Proteins in individual young leaves of a healthy grapevine (Vitis vinifera) [1-399 of 2395]

Young leaves were taken one by one from the top of a single grapevine, free of red blotch virus, in the grapevine virus collection in October. Each leaf was extracted separately and analysed by label-free shotgun proteomics. Young leaves at the shoot tip are still expanding, so their composition can differ more from leaf to leaf than that of mature leaves.

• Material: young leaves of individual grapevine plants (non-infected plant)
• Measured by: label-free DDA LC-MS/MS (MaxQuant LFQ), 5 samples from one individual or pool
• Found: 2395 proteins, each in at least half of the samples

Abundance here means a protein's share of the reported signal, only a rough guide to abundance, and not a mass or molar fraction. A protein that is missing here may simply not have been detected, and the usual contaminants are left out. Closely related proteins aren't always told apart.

rbcL (Ribulose bisphosphate carboxylase large chain): 170000 ppm; VIT_17s0000g03690 (Ribulose bisphosphate carboxylase small chain): 30000 ppm; atpB (ATP synthase subunit beta, chloroplastic): 30000 ppm; VIT_06s0004g05180 (Ribulose bisphosphate carboxylase/oxygenase activase, chloroplastic): 26000 ppm; VIT_14s0068g00680 (Glyceraldehyde-3-phosphate dehydrogenase): 25000 ppm; VITISV_027630 (33 kDa subunit of oxygen evolving system of photosystem II): 20000 ppm; atpA (ATP synthase subunit alpha, chloroplastic): 20000 ppm; psbB (Photosystem II CP47 reaction center protein): 19000 ppm; psbC (Photosystem II CP43 reaction center protein): 19000 ppm; VIT_12s0028g00320 (Chlorophyll a-b binding protein, chloroplastic): 18000 ppm; psbP1 (23 kDa subunit of oxygen evolving system of photosystem II): 17000 ppm; VIT_03s0038g00670 (Fructose-bisphosphate aldolase): 16000 ppm; VIT_19s0085g00380 (Phosphoglycerate kinase): 16000 ppm.
GS1-1 (Glutamine synthetase cytosolic isozyme 1): 16000 ppm; VIT_16s0022g01440 (transketolase): 16000 ppm; VIT_18s0122g00960 (Glyceraldehyde-3-phosphate dehydrogenase): 11000 ppm; VITISV_010727 (Chlorophyll a-b binding protein, chloroplastic): 11000 ppm; VIT_10s0003g02890 (Chlorophyll a-b binding protein, chloroplastic): 10000 ppm; VIT_14s0066g01210 (Carbonic anhydrase): 10000 ppm; psbD (Photosystem II D2 protein): 10000 ppm; VIT_18s0001g00760 (Plastocyanin): 9100 ppm; VITISV_023565 (Chlorophyll a-b binding protein, chloroplastic): 7800 ppm; VIT_12s0057g00630 (Chlorophyll a-b binding protein, chloroplastic): 7600 ppm; psaA (Photosystem I P700 chlorophyll a apoprotein A1): 7600 ppm; VIT_04s0023g03010 (Fructose-bisphosphate aldolase): 7400 ppm; psaB (Photosystem I P700 chlorophyll a apoprotein A2): 6900 ppm.
VIT_17s0000g09370 (Elongation factor Tu): 6700 ppm; Gox ((S)-2-hydroxy-acid oxidase): 6600 ppm; VIT_17s0000g02900 (ATP synthase subunit beta): 6100 ppm; VIT_12s0055g01110 (Chlorophyll a-b binding protein, chloroplastic): 6100 ppm; VIT_05s0020g02480 (Glutamine synthetase): 6000 ppm; VITISV_032016 (Glycine cleavage system P protein): 6000 ppm; VIT_18s0001g02740 (Photosystem II 22 kDa protein, chloroplastic): 6000 ppm; VIT_04s0023g00410 (Photosystem I reaction center subunit XI, chloroplastic): 5700 ppm; VIT_10s0116g01740 (F-ATPase gamma subunit): 5700 ppm; VIT_15s0024g00040 (Chlorophyll a-b binding protein, chloroplastic): 5700 ppm; VIT_13s0019g03350 (Sedoheptulose-1,7-bisphosphatase, chloroplastic): 5600 ppm; VIT_17s0000g10430 (Glyceraldehyde-3-phosphate dehydrogenase): 5400 ppm; psbA (Photosystem II protein D1): 5300 ppm.
VIT_00s0211g00120 (Serine hydroxymethyltransferase): 5200 ppm; petA (Cytochrome f): 4900 ppm; VIT_06s0061g00270 (RuBisCO large subunit-binding protein subunit alpha, chloroplastic): 4800 ppm; VIT_14s0060g00820 (Chloroplast stem-loop binding protein of 41 kDa b, chloroplastic): 4700 ppm; VIT_06s0004g00240 (RuBisCO large subunit-binding protein subunit beta, chloroplastic): 4400 ppm; VIT_08s0007g05260 (glutamate synthase (ferredoxin)): 4300 ppm; VIT_10s0116g01540 (Aminomethyltransferase): 4300 ppm; VIT_17s0000g03310 (Stromal 70 kDa heat shock-related protein, chloroplastic): 4300 ppm; VIT_02s0109g00080 (Phosphoribulokinase): 4200 ppm; VIT_08s0007g00840 (Ribulose bisphosphate carboxylase/oxygenase activase, chloroplastic): 4100 ppm; VIT_04s0023g03510 (Ferredoxin--NADP reductase): 4000 ppm; VIT_19s0015g01760 (Photosystem I reaction center subunit V, chloroplastic): 4000 ppm; VIT_00s0225g00130 (Aminotransferase class I/classII large domain-containing protein): 3500 ppm.
VIT_08s0007g02490 (thioredoxin-dependent peroxiredoxin): 3500 ppm; VIT_13s0019g01430 (Heat shock cognate 70 kDa protein): 3300 ppm; VIT_18s0001g11710 (33 kDa subunit of oxygen evolving system of photosystem II): 3100 ppm; VIT_19s0027g00200 (Photosystem II 10 kDa polypeptide, chloroplastic): 3100 ppm; VIT_05s0020g03180 (Photosystem I reaction center subunit II, chloroplastic): 3100 ppm; VIT_01s0127g00740 (NADPH-dependent alkenal/one oxidoreductase, chloroplastic): 3000 ppm; VIT_06s0009g03740 (alanine--glyoxylate transaminase): 2900 ppm; act1 (Uncharacterized protein): 2800 ppm; VIT_03s0038g02510 (glycerate dehydrogenase): 2700 ppm; VIT_03s0088g01190 (Malate dehydrogenase): 2700 ppm; VITISV_039382 (Photosystem I reaction center subunit III): 2600 ppm; VIT_07s0005g02220 (Chlorophyll a-b binding protein, chloroplastic): 2500 ppm; VIT_17s0000g06350 (Chlorophyll a-b binding protein, chloroplastic): 2500 ppm.
VIT_04s0044g00020 (Catalase): 2500 ppm; atp1 (ATP synthase subunit alpha): 2400 ppm; VIT_19s0027g00760 (Tr-type G domain-containing protein): 2300 ppm; VIT_12s0028g01600 (AAA+ ATPase domain-containing protein): 2100 ppm; VIT_18s0001g06370 (Thylakoid lumenal 29 kDa protein, chloroplastic): 2000 ppm; VIT_07s0005g04920 (Photosystem I reaction center subunit IV B, chloroplastic): 2000 ppm; SODCP (Superoxide dismutase [Cu-Zn], chloroplastic): 1900 ppm; VIT_08s0007g01570 (fructose-bisphosphatase): 1900 ppm; VIT_17s0000g00340 (ATP-dependent Clp protease ATP-binding subunit ClpA-like CD4B, chloroplastic): 1900 ppm; VIT_19s0085g00370 (Phosphoglycerate kinase): 1900 ppm; VIT_06s0004g03240 (Elongation factor 1-alpha): 1800 ppm; VITISV_037833 (Carbonic anhydrase): 1800 ppm; VIT_08s0007g00530 (Uncharacterized protein, chloroplastic): 1800 ppm.
VIT_05s0020g00380 (Dihydrolipoyl dehydrogenase): 1800 ppm; VIT_19s0015g01720 (Fructose-bisphosphate aldolase): 1800 ppm; VIT_14s0128g00050 (TPM domain-containing protein): 1700 ppm; VITISV_012048 (Plastid lipid-associated protein/fibrillin conserved domain-containing protein): 1700 ppm; VIT_00s0323g00080 (Elongation factor G, chloroplastic): 1700 ppm; VIT_19s0015g01090 (Uncharacterized protein): 1700 ppm; VIT_13s0064g01050 (ADP/ATP translocase): 1700 ppm; VIT_06s0004g03550 (L-ascorbate peroxidase): 1700 ppm; PR10.2 (Pathogenesis-related protein 10): 1600 ppm; VIT_03s0038g01780 (Triosephosphate isomerase, chloroplastic): 1600 ppm; VITISV_038357 (Glycine cleavage system H protein): 1600 ppm; VIT_06s0004g05230 (NAD(P)-binding domain-containing protein): 1600 ppm; VIT_18s0122g01320 (Catalase): 1500 ppm.
VITISV_041523 (Triosephosphate isomerase, cytosolic): 1500 ppm; P93622 (Polyphenol oxidase): 1500 ppm; VIT_15s0021g01330 (Nucleoside diphosphate kinase): 1500 ppm; VIT_08s0007g03960 (phosphopyruvate hydratase): 1500 ppm; VIT_19s0014g03850 (Cytochrome b6-f complex iron-sulfur subunit): 1400 ppm; VIT_06s0004g01510 (Lipoxygenase): 1400 ppm; VIT_11s0037g00070 (NADP-dependent glyceraldehyde-3-phosphate dehydrogenase): 1400 ppm; VIT_18s0001g00190 (AAA+ ATPase domain-containing protein): 1300 ppm; VIT_07s0104g00510 (Chloroplast stem-loop binding protein of 41 kDa a, chloroplastic): 1300 ppm; VIT_07s0104g00610 (Glutamine synthetase): 1300 ppm; VIT_17s0000g04490 (Rhodanese domain-containing protein): 1300 ppm; VIT_13s0019g05250 (Malate dehydrogenase [NADP], chloroplastic): 1300 ppm; VIT_09s0002g04320 (Photosystem I reaction center subunit VI): 1300 ppm.
VIT_17s0000g08070 (Aldehyde dehydrogenase ALDH2B4_V2): 1300 ppm; VIT_12s0028g02340 (Ketol-acid reductoisomerase): 1300 ppm; VIT_14s0066g00140 (RRM domain-containing protein): 1300 ppm; petB (Cytochrome b6): 1300 ppm; VIT_10s0003g01000 (Malate dehydrogenase): 1200 ppm; EFTS (Elongation factor Ts, mitochondrial): 1200 ppm; VIT_09s0002g00130 (Plasma membrane ATPase): 1200 ppm; VIT_01s0010g00680 (Histidine kinase/HSP90-like ATPase domain-containing protein): 1200 ppm; VIT_04s0044g00710 (UTP--glucose-1-phosphate uridylyltransferase): 1200 ppm; psbE (Cytochrome b559 subunit alpha): 1200 ppm; VIT_19s0014g00160 (Chlorophyll a-b binding protein, chloroplastic): 1200 ppm; VIT_19s0090g00460 (aconitate hydratase): 1200 ppm; VITISV_041015 (PUM-HD domain-containing protein): 1100 ppm.
VIT_01s0011g02150 (Photosystem II stability/assembly factor): 1100 ppm; VIT_18s0001g02510 (Protein disulfide-isomerase): 1100 ppm; VIT_13s0019g04140 (Chlorophyll a-b binding protein, chloroplastic): 1100 ppm; VIT_13s0019g02050 (Ribulose bisphosphate carboxylase/oxygenase activase, chloroplastic): 1100 ppm; VIT_07s0005g03360 (Malate dehydrogenase): 1100 ppm; VIT_03s0180g00070 (Cyclase-like protein 2): 1100 ppm; VIT_13s0019g02490 (Cucumisin): 1100 ppm; VIT_01s0010g03620 (Chlorophyll a-b binding protein, chloroplastic): 1000 ppm; VIT_00s0904g00010 (16 kDa subunit of oxygen evolving system of photosystem II): 1000 ppm; VIT_08s0007g03830 (Fructose-bisphosphate aldolase): 990 ppm; VIT_17s0000g03620 (20 kDa chaperonin, chloroplastic): 970 ppm; VITISV_039575 (galactinol--sucrose galactosyltransferase): 970 ppm; VITISV_027093 (Uncharacterized protein): 960 ppm.
VIT_03s0063g02610 (RRM domain-containing protein): 960 ppm; VITISV_029979 (Cytosol aminopeptidase domain-containing protein): 960 ppm; VIT_08s0056g01570 (5-methyltetrahydropteroyltriglutamate--homocysteine S-methyltransferase): 950 ppm; VITISV_005886 ((S)-2-hydroxy-acid oxidase): 940 ppm; VITISV_030009 (Thioredoxin M-type, chloroplastic): 920 ppm; VIT_18s0001g14400 (Peptidyl-prolyl cis-trans isomerase): 920 ppm; VIT_03s0038g04670 (NmrA-like domain-containing protein): 910 ppm; VIT_14s0030g01900 (ribose-5-phosphate isomerase): 900 ppm; VIT_19s0014g03660 (Chlorophyll a-b binding protein, chloroplastic): 870 ppm; VIT_18s0001g14450 (Ferredoxin--NADP reductase): 860 ppm; VIT_11s0016g03210 (NADP-dependent malic enzyme): 850 ppm; 2KGR (Glyoxylate/hydroxypyruvate/pyruvate reductase 2KGR): 850 ppm; VIT_14s0030g02180 (NAD-dependent epimerase/dehydratase domain-containing protein): 840 ppm.
VIT_12s0057g01480 (Glucose-1-phosphate adenylyltransferase): 840 ppm; VIT_02s0012g01250 (Mitochondrial carnitine/acylcarnitine carrier-like protein): 830 ppm; VIT_09s0002g06760 (Phospholipase D): 810 ppm; VITISV_033255 (Cysteine synthase): 810 ppm; VIT_11s0016g01920 (RNA helicase): 780 ppm; VIT_18s0041g00430 (Patellin-5): 780 ppm; VIT_05s0077g00950 (ATP citrate synthase): 780 ppm; VIT_08s0007g03970 (Type II peroxiredoxin E): 740 ppm; PIP1 (Putative aquaporin): 740 ppm; VIT_04s0008g06040 (Aspartate aminotransferase): 740 ppm; VIT_17s0000g00900 (glutamate-1-semialdehyde 2,1-aminomutase): 740 ppm; VIT_06s0004g00470 (Mitochondrial dicarboxylate/tricarboxylate transporter DTC): 700 ppm; VIT_13s0019g04760 (Glycosyltransferase): 700 ppm.
cpn21 (Chloroplast chaperonin 21): 680 ppm; VIT_12s0035g00270 (Ferredoxin): 670 ppm; VIT_11s0016g00560 (Peroxiredoxin Q): 670 ppm; VIT_09s0018g01780 (ACT domain-containing protein ACR): 660 ppm; VIT_16s0039g02540 (PDZ domain-containing protein): 660 ppm; A5JPK7 (Monodehydroascorbate reductase): 650 ppm; VIT_03s0063g00680 (Peptidase M16C associated domain-containing protein): 650 ppm; VIT_17s0000g06450 (ribulose-phosphate 3-epimerase): 640 ppm; VIT_05s0029g00330 (Adenosylhomocysteinase): 630 ppm; VIT_08s0040g01760 (31 kDa ribonucleoprotein, chloroplastic): 630 ppm; VIT_02s0025g02140 (Luminal-binding protein 5): 620 ppm; VIT_06s0004g07730 (Protein TIC110, chloroplastic): 620 ppm; VIT_05s0020g02310 (pyruvate, phosphate dikinase): 620 ppm.
VIT_13s0064g00160 (Protein RETICULATA-related 4, chloroplastic): 620 ppm; VIT_08s0040g01480 (Cell division cycle protein 48-like): 600 ppm; VIT_02s0025g03280 (Puromycin-sensitive aminopeptidase): 600 ppm; VIT_05s0051g00340 (Chaperonin CPN60-2, mitochondrial): 600 ppm; VIT_15s0046g01090 (Rhodanese-like domain-containing protein 4, chloroplastic): 600 ppm; VIT_14s0066g01410 (peptidylprolyl isomerase): 580 ppm; VIT_06s0004g04300 (Histone H2B): 580 ppm; VIT_03s0097g00530 (Heat shock 70 kDa protein, mitochondrial): 570 ppm; VITISV_002805 (Plastid lipid-associated protein/fibrillin conserved domain-containing protein): 570 ppm; VIT_05s0094g00820 (Rhodanese domain-containing protein): 570 ppm; VIT_09s0002g02560 (60S ribosomal protein L28-2): 560 ppm; VITISV_008818 (protein-disulfide reductase): 560 ppm; VIT_06s0061g00730 (Aquaporin TIP1-1): 560 ppm.
VIT_18s0001g14500 (Endoplasmin homolog): 560 ppm; VIT_08s0040g03200 (Large ribosomal subunit protein uL4 C-terminal domain-containing protein): 550 ppm; VIT_16s0098g01780 (Starch synthase, chloroplastic/amyloplastic): 550 ppm, seen in 4 of 5; VIT_01s0011g05370 (phosphoglucomutase (alpha-D-glucose-1,6-bisphosphate-dependent)): 550 ppm; VIT_14s0060g01280 (H+-pyrophosphatase): 540 ppm; VIT_05s0020g02880 (Glucose-1-phosphate adenylyltransferase): 540 ppm; VITISV_015673 (Glutamine synthetase): 540 ppm; VITISV_013813 (MPBQ/MBSQ family SAM-binding methyltransferase profile domain-containing protein): 530 ppm; VIT_17s0000g05680 (Band 7 domain-containing protein): 520 ppm; VIT_11s0016g02870 (Complex III subunit II): 520 ppm; VIT_10s0003g00300 (Sugar phosphate transporter domain-containing protein): 520 ppm; VIT_14s0066g00220 (Elongation factor Tu): 520 ppm; VIT_15s0046g03570 (Short-chain dehydrogenase/reductase): 510 ppm.
VIT_17s0000g00160 (glycine--tRNA ligase): 510 ppm; GER6 (Uncharacterized protein): 510 ppm; VIT_19s0090g01490 (glycerophosphodiester phosphodiesterase): 500 ppm; VITISV_042594 (ATP synthase subunit b', chloroplastic): 500 ppm; PIP2-1 (Aquaporin): 500 ppm; VIT_19s0014g02890 (Thioredoxin domain-containing protein): 500 ppm; VIT_14s0060g00690 (ADP-ribosylation factor 2): 500 ppm; VIT_12s0059g01060 (Fatty acid hydroperoxide lyase 1): 490 ppm; VIT_11s0016g03100 (3-hydroxyisobutyrate dehydrogenase-like 1, mitochondrial): 480 ppm; VIT_18s0164g00030 (ATP synthase delta chain, chloroplastic): 480 ppm; VIT_04s0079g00530 (Isocitrate dehydrogenase): 470 ppm; GASR (Abscisic stress-ripening protein 2): 470 ppm; VIT_10s0003g01640 (NAD(P)-binding domain-containing protein): 460 ppm.
VIT_00s0181g00180 (Chlorophyll a-b binding protein, chloroplastic): 450 ppm; VIT_01s0127g00060 (alpha-glucan, water dikinase): 450 ppm; VIT_18s0001g08250 (Tubulin alpha chain): 450 ppm; VIT_14s0060g01030 (Thioredoxin domain-containing protein): 450 ppm; VIT_07s0129g00170 (Mitochondrial outer membrane protein porin 2): 450 ppm; VIT_00s0194g00030 (Histidine kinase/HSP90-like ATPase domain-containing protein): 440 ppm; VIT_06s0004g01160 (Formate--tetrahydrofolate ligase): 440 ppm; VIT_05s0077g00450 (Small ribosomal subunit protein bS1c): 440 ppm; Prx (Peroxiredoxin): 440 ppm; VITISV_044129 (Aldehyde dehydrogenase): 430 ppm; VIT_14s0108g00010 (Mitochondrial outer membrane protein porin of 34 kDa): 430 ppm; VIT_10s0116g00940 (Calcium permeable stress-gated cation channel 1): 430 ppm, seen in 4 of 5; VIT_04s0008g02830 (L-arabinokinase): 430 ppm, seen in 4 of 5.
VIT_18s0072g00770 (Fructose-1,6-bisphosphatase, cytosolic): 430 ppm; VIT_12s0034g01860 (Uncharacterized protein): 430 ppm; VIT_14s0066g00960 (Glutaredoxin): 420 ppm; VIT_14s0108g01650 (mitochondrial processing peptidase): 410 ppm; VIT_14s0066g01780 (Uncharacterized protein): 400 ppm; VIT_04s0008g02460 (Plasma membrane ATPase): 400 ppm; VIT_03s0038g02760 (Vacuolar proton pump subunit B): 400 ppm; VIT_19s0085g00880 (Succinate-semialdehyde dehydrogenase): 390 ppm; VIT_18s0072g00970 (PDZ domain-containing protein): 390 ppm; VIT_00s0878g00020 (galactinol--sucrose galactosyltransferase): 390 ppm; VIT_03s0038g02320 (L-ascorbate peroxidase): 390 ppm; VIT_07s0005g04400 (Photosystem II reaction center Psb28 protein): 390 ppm; grip58 (Nucleoside phosphorylase domain-containing protein): 390 ppm.
VIT_06s0004g01310 (Enoyl-[acyl-carrier-protein] reductase [NADH], chloroplastic): 390 ppm; VIT_01s0026g01650 (Mitochondrial outer membrane protein porin of 36 kDa): 380 ppm; VIT_18s0001g07280 (Glucose-6-phosphate isomerase): 380 ppm; VIT_14s0066g01320 (Formate dehydrogenase, mitochondrial): 380 ppm; VIT_05s0094g00780 (Cysteine synthase): 380 ppm; VIT_08s0058g00570 (Macrophage migration inhibitory factor-like): 380 ppm; VITISV_012143 (Aminopeptidase): 380 ppm; VIT_17s0000g01540 (Translation elongation factor EF1B beta/delta subunit guanine nucleotide exchange domain-containing protein): 370 ppm; atpF (ATP synthase subunit b, chloroplastic): 370 ppm; VIT_17s0000g09910 (CBBY-like protein): 370 ppm; VIT_08s0040g01870 (60S ribosomal protein L12): 370 ppm; METK5 (S-adenosylmethionine synthase 5): 370 ppm; VIT_18s0001g06720 (Rieske domain-containing protein): 360 ppm.
VIT_06s0004g06860 (Clathrin heavy chain): 360 ppm; VIT_13s0064g01430 (Small ribosomal subunit protein cS22): 360 ppm; VITISV_009551 (Mitochondrial phosphate carrier protein 3, mitochondrial): 360 ppm; VIT_08s0007g06480 (Plastid lipid-associated protein/fibrillin conserved domain-containing protein): 360 ppm; 40N03_140 (Putative 2-3 biphosphoglycerate independant phosphoglycerate mutase): 360 ppm; VIT_06s0004g01910 (Uncharacterized protein): 350 ppm; VIT_01s0011g02200 (Glutamine synthetase): 350 ppm; VIT_18s0041g01900 (Elongation factor 1-gamma): 350 ppm; VIT_08s0032g00050 (AMP-dependent synthetase/ligase domain-containing protein): 340 ppm; VIT_02s0025g03270 (Uncharacterized protein): 340 ppm; VIT_08s0056g00810 (GrpE protein homolog): 340 ppm; VIT_03s0063g02020 (NAD(P)-binding domain-containing protein): 340 ppm; VIT_06s0004g07060 (E1 ubiquitin-activating enzyme): 330 ppm.
VIT_02s0025g04710 (PGR5-like protein 1A, chloroplastic): 330 ppm; psaC (Photosystem I iron-sulfur center): 330 ppm; VIT_00s0759g00010 (Porphobilinogen deaminase, chloroplastic): 330 ppm; atpE (ATP synthase epsilon chain, chloroplastic): 320 ppm; SOD (Superoxide dismutase): 320 ppm; VIT_18s0001g09990 (Uncharacterized protein): 320 ppm; VIT_13s0064g01080 (Thylakoid lumenal 19 kDa protein, chloroplastic): 310 ppm; VIT_10s0116g01210 (Aspartic proteinase A1): 310 ppm; VIT_00s1674g00010 (phosphoglycolate phosphatase): 310 ppm; VIT_17s0000g05650 (DUF1118 domain-containing protein): 310 ppm; VIT_06s0009g02020 (Tubulin beta chain): 310 ppm; VIT_07s0005g03790 (Succinate--CoA ligase): 300 ppm; PPO (Polyphenol oxidase): 300 ppm.
VIT_17s0000g02750 (Uncharacterized protein): 300 ppm; VIT_02s0154g00040 (Thylakoid lumenal protein TL20.3, chloroplastic): 300 ppm; VIT_01s0010g01130 (6-phosphogluconate dehydrogenase, decarboxylating): 300 ppm; VIT_07s0005g02410 (Peptidyl-prolyl cis-trans isomerase): 300 ppm; VIT_09s0002g05940 (GTP-binding nuclear protein): 300 ppm; PIP2 (Aquaporin PIP22): 300 ppm; VIT_16s0022g02320 (phosphoglucomutase (alpha-D-glucose-1,6-bisphosphate-dependent)): 290 ppm; VIT_17s0000g06270 (malate dehydrogenase): 290 ppm; VIT_06s0004g06640 (pyridoxal 5'-phosphate synthase (glutamine hydrolyzing)): 290 ppm; THI1-1 (Thiamine thiazole synthase 1, chloroplastic): 290 ppm; VIT_13s0067g02450 (Uroporphyrinogen decarboxylase): 290 ppm; VIT_00s0211g00060 (oligopeptidase A): 290 ppm; VIT_06s0009g01670 (FHA domain-containing protein): 280 ppm.
VITISV_038784 (Photosystem I reaction center subunit psaK, chloroplastic): 280 ppm; PsbP2 (PsbP-like protein 1, chloroplastic): 280 ppm; VIT_02s0012g01120 (Glycine cleavage system H protein): 280 ppm; VITISV_030793 (PsbP C-terminal domain-containing protein): 280 ppm; CSD1 (Superoxide dismutase): 280 ppm; VITISV_003812 (60S acidic ribosomal protein P0): 280 ppm; VIT_06s0004g03890 (Histone H4): 280 ppm; VITISV_038267 (protein disulfide-isomerase): 280 ppm; VIT_10s0071g01160 (Ferredoxin-thioredoxin reductase, variable chain): 280 ppm; VIT_13s0019g04480 (Adenosine kinase): 280 ppm; VIT_12s0028g02180 (phosphoenolpyruvate carboxylase): 280 ppm; VIT_00s0769g00010 (Peptidylprolyl isomerase): 270 ppm; GOR (Glutathione reductase (NADPH)): 270 ppm.
petD (Cytochrome b6-f complex subunit 4): 270 ppm; VIT_03s0038g03250 (NmrA-like domain-containing protein): 270 ppm; VIT_10s0003g05320 (Tubulin beta chain): 270 ppm; psbH (Photosystem II reaction center protein H): 260 ppm; VIT_08s0007g04340 (Peptidylprolyl isomerase): 260 ppm; VIT_09s0018g01610 (Nuclear protein): 260 ppm; VIT_05s0029g00310 (Serine hydroxymethyltransferase): 260 ppm; VIT_17s0000g05540 (Plasma membrane ATPase): 260 ppm; VIT_01s0146g00310 (Pyruvate dehydrogenase E1 component subunit beta): 260 ppm; VIT_08s0007g04170 (Pyruvate kinase): 260 ppm; VIT_02s0025g04270 (Thaumatin-like protein): 250 ppm; VITISV_042205 (Water stress and hypersensitive response domain-containing protein): 250 ppm; VIT_05s0029g00240 (Selenium-binding protein 1): 250 ppm.
VIT_06s0080g00980 (Secoisolariciresinol dehydrogenase): 250 ppm; VIT_01s0026g01640 (Band 7 domain-containing protein): 250 ppm; VITISV_005654 (4-hydroxy-3-methylbut-2-en-1-yl diphosphate synthase (ferredoxin), chloroplastic): 250 ppm; acsF (Uncharacterized protein): 250 ppm; VIT_13s0019g00510 (2-oxoglutarate dehydrogenase, mitochondrial): 250 ppm; CCD1 (9,10[9,10]carotenoid cleavage dioxygenase): 250 ppm; VIT_00s0179g00300 (MPBQ/MBSQ family SAM-binding methyltransferase profile domain-containing protein): 250 ppm; VIT_18s0001g00820 (Thioredoxin domain-containing protein): 250 ppm; VIT_09s0054g00890 (V-type proton ATPase catalytic subunit A): 250 ppm; VIT_08s0007g07220 (Small ribosomal subunit protein uS7 domain-containing protein): 240 ppm; VIT_19s0140g00210 (Heme-binding protein 2): 240 ppm; VIT_09s0002g01460 (30S ribosomal protein S3, chloroplastic): 240 ppm; VIT_01s0011g05860 (aspartate-semialdehyde dehydrogenase): 240 ppm.
VIT_05s0077g01570 (Bet v I/Major latex protein domain-containing protein): 240 ppm; VITISV_031886 (Uncharacterized protein): 240 ppm; VIT_07s0005g01530 (ATP-dependent Clp protease proteolytic subunit): 240 ppm; VIT_08s0007g07470 (Uncharacterized protein): 240 ppm; K9K3M9 (Phosphotransferase): 240 ppm; VIT_07s0031g00920 (Uncharacterized protein): 240 ppm; GSVIVT00031140001 (Small ribosomal subunit protein eS1y): 240 ppm; GV-ADH1 (Alcohol dehydrogenase): 240 ppm; VDE1 (Uncharacterized protein): 240 ppm; VIT_03s0088g01290 (inorganic diphosphatase): 240 ppm; VIT_10s0003g01520 (60S ribosomal protein L11): 230 ppm; VIT_03s0038g02070 (AIG1-type G domain-containing protein): 230 ppm; VIT_13s0067g00270 (60S acidic ribosomal protein P0): 230 ppm.
VIT_01s0150g00190 (Uncharacterized protein): 230 ppm; VIT_08s0007g03390 (Cell division protein FtsZ-like 2-1, chloroplastic): 230 ppm; VIT_08s0007g08760 (Thioredoxin reductase): 230 ppm; VIT_00s0227g00110 (Glyoxylate/succinic semialdehyde reductase 1): 230 ppm; VIT_15s0046g01470 (Cyanobacterial aminoacyl-tRNA synthetase CAAD domain-containing protein): 230 ppm; VIT_13s0064g00170 (Ribosomal protein): 230 ppm; VIT_03s0180g00130 (D-3-phosphoglycerate dehydrogenase): 230 ppm; VIT_17s0000g07300 (ATP synthase subunit gamma): 220 ppm; VITISV_030014 (3-oxoacyl-[acyl-carrier-protein] synthase): 220 ppm; VIT_15s0048g02980 (Uncharacterized protein): 220 ppm; VIT_18s0001g10830 (Patatin): 220 ppm; VIT_13s0074g00770 (HMA domain-containing protein): 220 ppm; GST2 (Glutathione S-transferase): 220 ppm.
VIT_18s0001g12730 (Gamma carbonic anhydrase 1, mitochondrial): 220 ppm; VIT_13s0067g00710 (Nascent polypeptide-associated complex subunit alpha-like protein): 220 ppm; VIT_05s0049g01130 (NADP-dependent oxidoreductase domain-containing protein): 220 ppm; VIT_14s0108g01160 (Pro-resilin): 220 ppm; VIT_09s0002g05180 (Cysteine-rich transmembrane domain-containing protein): 220 ppm; VIT_06s0004g06020 (Alpha-1,4 glucan phosphorylase): 220 ppm; VIT_10s0003g00890 (Mg-protoporphyrin IX chelatase): 220 ppm; Qor (NAD(P)H dehydrogenase (quinone)): 220 ppm; VIT_17s0053g00120 (Succinate--CoA ligase): 210 ppm; VIT_05s0020g02850 (Type II peroxiredoxin F): 210 ppm; VIT_14s0060g00060 (RNA helicase): 210 ppm; ZEP (Zeaxanthin epoxidase, chloroplastic): 210 ppm; VIT_08s0007g08290 (Tr-type G domain-containing protein): 210 ppm.
VIT_07s0005g03640 (Dolichyl-diphosphooligosaccharide--protein glycosyltransferase subunit 2): 210 ppm; VIT_09s0002g03930 (RuBisCO large subunit-binding protein subunit beta, chloroplastic): 210 ppm; VIT_04s0023g01650 (Succinate dehydrogenase [ubiquinone] flavoprotein subunit, mitochondrial): 200 ppm; VIT_14s0066g01110 (50S ribosomal protein L12, chloroplastic): 200 ppm; VIT_05s0020g03170 (Lipoxygenase): 200 ppm; VIT_10s0003g03180 (Phospho-N-acetylmuramoyl-pentapeptide-transferase-like): 200 ppm; TIL (Temperature-induced lipocalin): 200 ppm; VIT_13s0064g00970 (ATP synthase subunit O, mitochondrial): 200 ppm; VIT_14s0006g02020 (NADH dehydrogenase [ubiquinone] iron-sulfur protein 1, mitochondrial): 200 ppm; msrA (Uncharacterized protein): 200 ppm; VIT_07s0141g00710 (40S ribosomal protein S15): 200 ppm; VITISV_030551 (NADP-dependent oxidoreductase domain-containing protein): 200 ppm; VIT_02s0025g01500 (Nucleoside diphosphate kinase): 190 ppm.
VIT_06s0009g02410 (Elongation factor 1-beta 1): 190 ppm; VIT_16s0050g00490 (Tripeptidyl-peptidase 2): 190 ppm; VIT_19s0090g01570 (40S ribosomal protein S8): 190 ppm; VIT_12s0059g00270 (NADPH-protochlorophyllide oxidoreductase): 190 ppm; VIT_14s0060g02360 (Histone H2A): 190 ppm; VIT_04s0008g03600 (Tocopherol cyclase, chloroplastic): 190 ppm; VIT_05s0020g02240 (At4g15545-like C-terminal domain-containing protein): 190 ppm; VIT_11s0065g00360 (Biotin carboxylase): 190 ppm; VIT_18s0001g08270 (Amino acid transporter transmembrane domain-containing protein): 190 ppm; VIT_17s0000g05030 (UDP-arabinopyranose mutase): 190 ppm; VIT_01s0011g04500 (FAD-binding FR-type domain-containing protein): 190 ppm; VIT_11s0016g01340 (Stress-response A/B barrel domain-containing protein): 180 ppm; VITISV_006765 (Uncharacterized protein): 180 ppm.
VIT_02s0012g01900 (NAD(P)-binding domain-containing protein): 180 ppm; VITISV_009130 (Nodulin-related protein 1): 180 ppm; VIT_18s0001g12000 (Geranylgeranyl pyrophosphate synthase, chloroplastic): 180 ppm; VIT_04s0008g05330 (RNA helicase): 180 ppm; VIT_17s0000g06670 (Eukaryotic translation initiation factor 5A): 180 ppm; VIT_08s0007g08690 (HP domain-containing protein): 180 ppm; VIT_08s0007g07400 (Glutamate dehydrogenase): 180 ppm; VIT_18s0001g04980 (Uncharacterized protein): 180 ppm; VIT_05s0062g00890 (Uncharacterized protein): 180 ppm.

RuBisCO large and small chains, chloroplast ATP synthase, photosystem proteins and light-harvesting chlorophyll a-b binding proteins make up the top of the list, together with glycolytic and Calvin cycle enzymes.